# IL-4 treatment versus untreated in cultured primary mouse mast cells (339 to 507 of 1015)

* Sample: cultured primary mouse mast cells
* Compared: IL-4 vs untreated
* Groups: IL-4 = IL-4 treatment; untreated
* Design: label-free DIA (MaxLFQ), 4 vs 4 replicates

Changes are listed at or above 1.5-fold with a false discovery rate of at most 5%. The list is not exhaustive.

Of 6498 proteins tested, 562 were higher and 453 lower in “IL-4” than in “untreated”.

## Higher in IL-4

| Gene | Protein id | Name | Fold change | Consistent replicates |
| --- | --- | --- | --- | --- |
| Adam10 | O35598 | Disintegrin and metalloproteinase domain-containing protein 10 | 2.1× | 4/4 |
| Faap20 | Q3UN58 | Fanconi anemia core complex-associated protein 20 | 2.1× | 4/4 |
| Zfp36 | P22893 | mRNA decay activator protein ZFP36 | 2.1× | 4/4 |
| Evi2b | Q8VD58 | Protein EVI2B | 2.1× | 4/4 |
| Ceacam1 | P31809 | Cell adhesion molecule CEACAM1 | 2.1× | 4/4 |
| Cx3cr1 | Q9Z0D9 | CX3C chemokine receptor 1 | 2× | 4/4 |
| Stat5a | P42230 | Signal transducer and activator of transcription 5A | 2× | 4/4 |
| Twsg1 | Q9EP52 | Twisted gastrulation protein homolog 1 | 2× | 4/4 |
| Stx6 | Q9JKK1 | Syntaxin-6 | 2× | 4/4 |
| Lrrc59 | Q922Q8 | Leucine-rich repeat-containing protein 59 | 2× | 4/4 |
| Pld3 | O35405 | 5'-3' exonuclease PLD3 | 2× | 4/4 |
| Gp5 | O08742 | Platelet glycoprotein V | 2× | 4/4 |
| Eef1b | O70251 | Elongation factor 1-beta | 2× | 4/4 |
| Lonp1 | Q8CGK3 | Lon protease homolog, mitochondrial | 2× | 4/4 |
| Tom1l1 | Q923U0 | TOM1-like protein 1 | 2× | 4/4 |
| Ptpn2 | Q06180 | Tyrosine-protein phosphatase non-receptor type 2 | 2× | 4/4 |
| Yipf6 | Q8BR70 | Protein YIPF6 | 2× | 3/3 |
| Nap1l5 | Q9JJF0 | Nucleosome assembly protein 1-like 5 | 2× | 4/4 |
| Spring1 | Q8BTG6 | SREBP regulating gene protein | 2× | 4/4 |
| Nap1l4 | Q78ZA7 | Nucleosome assembly protein 1-like 4 | 2× | 4/4 |
| Micall2 | Q3TN34 | MICAL-like protein 2 | 2× | 4/4 |
| Hddc2 | Q3SXD3 | 5'-deoxynucleotidase HDDC2 | 2× | 4/4 |
| Sdf4 | Q61112 | 45 kDa calcium-binding protein | 2× | 4/4 |
| Pdia3 | P27773 | Protein disulfide-isomerase A3 | 2× | 4/4 |
| Rpl27 | P61358 | Large ribosomal subunit protein eL27 | 2× | 4/4 |
| Pgm2l1 | Q8CAA7 | Glucose 1,6-bisphosphate synthase | 2× | 4/4 |
| Lgals3bp | Q07797 | Galectin-3-binding protein | 2× | 4/4 |
| Dcaf5 | Q80T85 | DDB1- and CUL4-associated factor 5 | 2× | 4/4 |
| Ak1 | Q9R0Y5 | Adenylate kinase isoenzyme 1 | 2× | 4/4 |
| Cdh2 | P15116 | Cadherin-2 | 2× | 4/4 |
| Fkbp2 | P45878 | Peptidyl-prolyl cis-trans isomerase FKBP2 | 2× | 4/4 |
| Cadm3 | Q99N28 | Cell adhesion molecule 3 | 2× | 4/4 |
| Prorsd1 | Q9D820 | Prolyl-tRNA synthetase associated domain-containing protein 1 | 2× | 4/4 |
| Cnpy4 | Q8BQ47 | Protein canopy homolog 4 | 2× | 4/4 |
| Adgrl1 | Q80TR1 | Adhesion G protein-coupled receptor L1 | 2× | 4/4 |
| Fas | P25446 | Tumor necrosis factor receptor superfamily member 6 | 2× | 4/4 |
| Rnps1 | Q99M28 | RNA-binding protein with serine-rich domain 1 | 2× | 4/4 |
| Gp1ba | O35930 | Platelet glycoprotein Ib alpha chain | 2× | 4/4 |
| Fdx1 | P46656 | Adrenodoxin, mitochondrial | 2× | 4/4 |
| Rbm3 | O89086 | RNA-binding protein 3 | 2× | 4/4 |
| Tspan4 | Q9DCK3 | Tetraspanin-4 | 2× | 4/4 |
| Ugcg | O88693 | Ceramide glucosyltransferase | 2× | 4/4 |
| Stx7 | O70439 | Syntaxin-7 | 1.9× | 4/4 |
| Rwdd4 | Q9CPR1 | RWD domain-containing protein 4 | 1.9× | 4/4 |
| Eif1ax | Q8BMJ3 | Eukaryotic translation initiation factor 1A, X-chromosomal | 1.9× | 4/4 |
| Rpl24 | Q8BP67 | Large ribosomal subunit protein eL24 | 1.9× | 4/4 |
| Adgrg1 | Q8K209 | Adhesion G-protein coupled receptor G1 | 1.9× | 4/4 |
| Fcgr2b | A0A0B4J1E6 | Fc receptor, IgG, low affinity IIb | 1.9× | 4/4 |
| Cycs | P62897 | Cytochrome c, somatic | 1.9× | 4/4 |
| Clcn6 | O35454 | H(+)/Cl(-) exchange transporter 6 | 1.9× | 4/4 |
| Serinc1 | Q9QZI8 | Serine incorporator 1 | 1.9× | 4/4 |
| Aak1 | A0A571BEI2 | AP2-associated protein kinase 1 | 1.9× | 4/4 |
| Ndufab1 | Q9CR21 | Acyl carrier protein, mitochondrial | 1.9× | 4/4 |
| Cd69 | P37217 | Early activation antigen CD69 | 1.9× | 4/4 |
| Tnip1 | Q9WUU8 | TNFAIP3-interacting protein 1 | 1.9× | 4/4 |
| Asah1 | Q9WV54 | Acid ceramidase | 1.9× | 4/4 |
| Eif4h | Q9WUK2 | Eukaryotic translation initiation factor 4H | 1.9× | 4/4 |
| Bmpr2 | O35607 | Bone morphogenetic protein receptor type-2 | 1.9× | 4/4 |
| Gmpr | Q9DCZ1 | GMP reductase 1 | 1.9× | 4/4 |
| Enpp5 | Q9EQG7 | Ectonucleotide pyrophosphatase/phosphodiesterase family member 5 | 1.9× | 4/4 |
| B2m | P01887 | Beta-2-microglobulin | 1.9× | 4/4 |
| Sf3b4 | Q8QZY9 | Splicing factor 3B subunit 4 | 1.9× | 4/4 |
| Arfgap1 | Q9EPJ9 | ADP-ribosylation factor GTPase-activating protein 1 | 1.9× | 4/4 |
| Tmem181a | Q3U3W2 | Transmembrane protein 181A | 1.9× | 4/4 |
| Slc7a4 | Q8BLQ7 | Cationic amino acid transporter 4 | 1.9× | 4/4 |
| P33monox | Q9DBN4 | Putative monooxygenase p33MONOX | 1.9× | 4/4 |
| Sf3b5 | Q923D4 | Splicing factor 3B subunit 5 | 1.9× | 4/4 |
| Pdrg1 | P59048 | p53 and DNA damage-regulated protein 1 | 1.9× | 4/4 |
| Npc2 | Q9Z0J0 | NPC intracellular cholesterol transporter 2 | 1.9× | 4/4 |
| Cd84 | Q18PI6 | SLAM family member 5 | 1.9× | 4/4 |
| Srsf5 | O35326 | Serine/arginine-rich splicing factor 5 | 1.9× | 4/4 |
| Smug1 | Q6P5C5 | Single-strand selective monofunctional uracil DNA glycosylase | 1.9× | 3/3 |
| Ufm1 | P61961 | Ubiquitin-fold modifier 1 | 1.9× | 4/4 |
| Svip | Q3UZP4 | Small VCP/p97-interacting protein | 1.9× | 4/4 |
| Ubxn2b | Q0KL01 | UBX domain-containing protein 2B | 1.9× | 4/4 |
| H2-DMb1 | P35737 | Class II histocompatibility antigen, M beta 1 chain | 1.8× | 4/4 |
| Fermt2 | Q8CIB5 | Fermitin family homolog 2 | 1.8× | 4/4 |
| Calca | P70160 | Calcitonin | 1.8× | 4/4 |
| Znf609 | Q8BZ47 | Zinc finger protein 609 | 1.8× | 4/4 |
| Pik3c2a | Q61194 | Phosphatidylinositol 4-phosphate 3-kinase C2 domain-containing subunit alpha | 1.8× | 4/4 |
| Shroom4 | Q1W617 | Protein Shroom4 | 1.8× | 4/4 |
| Gzmb | P04187 | Granzyme B(G,H) | 1.8× | 4/4 |
| Zdhhc5 | Q8VDZ4 | Palmitoyltransferase ZDHHC5 | 1.8× | 4/4 |
| Lamc1 | P02468 | Laminin subunit gamma-1 | 1.8× | 4/4 |

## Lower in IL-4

| Gene | Accession | Protein | Fold change | Consistent replicates |
| --- | --- | --- | --- | --- |
| Ssh3 | Q8K330 | Protein phosphatase Slingshot homolog 3 | 1.8× | 4/4 |
| Xpo5 | Q924C1 | Exportin-5 | 1.8× | 4/4 |
| Tbl1xr1 | Q8BHJ5 | F-box-like/WD repeat-containing protein TBL1XR1 | 1.8× | 4/4 |
| Tor1a | Q9ER39 | Torsin-1A | 1.8× | 4/4 |
| Phlpp1 | Q8CHE4 | PH domain leucine-rich repeat-containing protein phosphatase 1 | 1.8× | 4/4 |
| Utp6 | Q8VCY6 | U3 small nucleolar RNA-associated protein 6 homolog | 1.8× | 4/4 |
| Gtf2h1 | Q9DBA9 | General transcription factor IIH subunit 1 | 1.8× | 4/4 |
| Spin1 | Q61142 | Spindlin-1 | 1.8× | 4/4 |
| Dnajb5 | O89114 | DnaJ homolog subfamily B member 5 | 1.8× | 3/3 |
| Timeless | Q9R1X4 | Protein timeless homolog | 1.8× | 4/4 |
| Hmces | Q8R1M0 | Abasic site processing protein HMCES | 1.8× | 4/4 |
| Cpsf3 | Q9QXK7 | Cleavage and polyadenylation specificity factor subunit 3 | 1.8× | 4/4 |
| Mcm2 | P97310 | DNA replication licensing factor MCM2 | 1.8× | 4/4 |
| Sdha | Q8K2B3 | Succinate dehydrogenase [ubiquinone] flavoprotein subunit, mitochondrial | 1.8× | 4/4 |
| Atp8a2 | P98200 | Phospholipid-transporting ATPase IB | 1.8× | 4/4 |
| Umps | P13439 | Uridine 5'-monophosphate synthase | 1.8× | 4/4 |
| Myo1g | Q5SUA5 | Unconventional myosin-Ig | 1.8× | 4/4 |
| Prpf19 | Q99KP6 | Pre-mRNA-processing factor 19 | 1.8× | 4/4 |
| Pnpla7 | A2AJ88 | Patatin-like phospholipase domain-containing protein 7 | 1.8× | 4/4 |
| Ttc7b | E9Q6P5 | Tetratricopeptide repeat protein 7B | 1.8× | 3/3 |
| Nup85 | Q8R480 | Nuclear pore complex protein Nup85 | 1.8× | 4/4 |
| Ccdc71l | E9Q4T4 | Coiled-coil domain-containing 71-like | 1.8× | 4/4 |
| Pank3 | Q8R2W9 | Pantothenate kinase 3 | 1.8× | 4/4 |
| Anln | Q8K298 | Anillin | 1.8× | 4/4 |
| Atad2 | Q8CDM1 | ATPase family AAA domain-containing protein 2 | 1.8× | 4/4 |
| Xpot | Q9CRT8 | Exportin-T | 1.8× | 4/4 |
| Pacs2 | Q3V3Q7 | Phosphofurin acidic cluster sorting protein 2 | 1.8× | 4/4 |
| Ybx3 | Q9JKB3 | Y-box-binding protein 3 | 1.8× | 4/4 |
| Rfc5 | Q9D0F6 | Replication factor C subunit 5 | 1.8× | 4/4 |
| Parp10 | Q8CIE4 | Protein mono-ADP-ribosyltransferase PARP10 | 1.8× | 4/4 |
| Cbll1 | Q9JIY2 | E3 ubiquitin-protein ligase Hakai | 1.8× | 4/4 |
| Mta3 | Q924K8 | Metastasis-associated protein MTA3 | 1.8× | 4/4 |
| Slc25a10 | Q9QZD8 | Mitochondrial dicarboxylate carrier | 1.8× | 4/4 |
| Las1l | A2BE28 | Ribosomal biogenesis protein LAS1L | 1.8× | 4/4 |
| Pcna | P17918 | Proliferating cell nuclear antigen | 1.8× | 4/4 |
| Ptk2b | Q9QVP9 | Protein-tyrosine kinase 2-beta | 1.8× | 4/4 |
| Plaat3 | Q8R3U1 | Phospholipase A and acyltransferase 3 | 1.8× | 4/4 |
| Men1 | O88559 | Menin | 1.8× | 4/4 |
| Lig1 | P37913 | DNA ligase 1 | 1.8× | 4/4 |
| Ubr1 | O70481 | E3 ubiquitin-protein ligase UBR1 | 1.8× | 3/3 |
| Idh3g | P70404 | Isocitrate dehydrogenase [NAD] subunit gamma 1, mitochondrial | 1.8× | 4/4 |
| Pelp1 | Q9DBD5 | Proline-, glutamic acid- and leucine-rich protein 1 | 1.8× | 4/4 |
| Ints5 | Q8CHT3 | Integrator complex subunit 5 | 1.8× | 4/4 |
| Haus5 | Q9D786 | HAUS augmin-like complex subunit 5 | 1.8× | 4/4 |
| Cep44 | Q5HZK1 | Centrosomal protein of 44 kDa | 1.8× | 4/4 |
| Unc13b | Q9Z1N9 | Protein unc-13 homolog B | 1.7× | 4/4 |
| Nlrx1 | Q3TL44 | NLR family member X1 | 1.7× | 3/3 |
| Ncapd3 | Q6ZQK0 | Condensin-2 complex subunit D3 | 1.7× | 4/4 |
| Parn | Q8VDG3 | Poly(A)-specific ribonuclease PARN | 1.7× | 4/4 |
| Kif11 | Q6P9P6 | Kinesin-like protein KIF11 | 1.7× | 4/4 |
| Hat1 | Q8BY71 | Histone acetyltransferase type B catalytic subunit | 1.7× | 4/4 |
| Dhx15 | O35286 | ATP-dependent RNA helicase DHX15 | 1.7× | 4/4 |
| Ruvbl2 | Q9WTM5 | RuvB-like 2 | 1.7× | 4/4 |
| Acot2 | Q9QYR9 | Acyl-coenzyme A thioesterase 2, mitochondrial | 1.7× | 4/4 |
| Utp20 | Q5XG71 | Small subunit processome component 20 homolog | 1.7× | 4/4 |
| Utp15 | Q8C7V3 | U3 small nucleolar RNA-associated protein 15 homolog | 1.7× | 4/4 |
| Bphl | Q8R164 | Serine hydrolase BPHL | 1.7× | 4/4 |
| Acap3 | A2ADA6 | ArfGAP with coiled-coil, ankyrin repeat and PH domains 3 | 1.7× | 4/4 |
| Cpsf2 | O35218 | Cleavage and polyadenylation specificity factor subunit 2 | 1.7× | 4/4 |
| Plp2 | Q9R1Q7 | Proteolipid protein 2 | 1.7× | 4/4 |
| Hip1r | Q9JKY5 | Huntingtin-interacting protein 1-related protein | 1.7× | 4/4 |
| Slx4ip | Q9D7Y9 | Protein SLX4IP | 1.7× | 4/4 |
| Ethe1 | Q9DCM0 | Persulfide dioxygenase ETHE1, mitochondrial | 1.7× | 4/4 |
| Ltbr | P50284 | Tumor necrosis factor receptor superfamily member 3 | 1.7× | 4/4 |
| Arhgef11 | Q68FM7 | Rho guanine nucleotide exchange factor (GEF) 11 | 1.7× | 3/3 |
| Cip2a | Q8BWY9 | Protein CIP2A | 1.7× | 4/4 |
| Nt5dc2 | A0A2I3BR81 | 5'-nucleotidase domain-containing 2 | 1.7× | 4/4 |
| Arl5a | Q80ZU0 | ADP-ribosylation factor-like protein 5A | 1.7× | 3/3 |
| Pitpnm1 | O35954 | Membrane-associated phosphatidylinositol transfer protein 1 | 1.7× | 4/4 |
| Wdr83 | Q9DAJ4 | WD repeat domain-containing protein 83 | 1.7× | 4/4 |
| Kalrn | A2CG49 | Kalirin | 1.7× | 4/4 |
| Trap1 | Q9CQN1 | Heat shock protein 75 kDa, mitochondrial | 1.7× | 4/4 |
| Trim47 | Q8C0E3 | E3 ubiquitin-protein ligase TRIM47 | 1.7× | 4/4 |
| Anks3 | Q9CZK6 | Ankyrin repeat and SAM domain-containing protein 3 | 1.7× | 3/3 |
| Tardbp | Q921F2 | TAR DNA-binding protein 43 | 1.7× | 4/4 |
| Hsd17b12 | O70503 | Very-long-chain 3-oxoacyl-CoA reductase | 1.7× | 4/4 |
| Gask1b | Q3UPI1 | Golgi-associated kinase 1B | 1.7× | 3/3 |
| Cnot1 | Q6ZQ08 | CCR4-NOT transcription complex subunit 1 | 1.7× | 4/4 |
| Prkar2b | P31324 | cAMP-dependent protein kinase type II-beta regulatory subunit | 1.7× | 4/4 |
| Tnfaip8l2 | Q9D8Y7 | Tumor necrosis factor alpha-induced protein 8-like protein 2 | 1.7× | 4/4 |
| Ap1s1 | P61967 | AP-1 complex subunit sigma-1A | 1.7× | 4/4 |
| Ddx47 | Q9CWX9 | Probable ATP-dependent RNA helicase DDX47 | 1.7× | 4/4 |
| Utp25 | Q8BTT6 | U3 small nucleolar RNA-associated protein 25 homolog | 1.7× | 4/4 |
| Stag2 | O35638 | Cohesin subunit SA-2 | 1.7× | 4/4 |
| Sms | P97355 | Spermine synthase | 1.7× | 4/4 |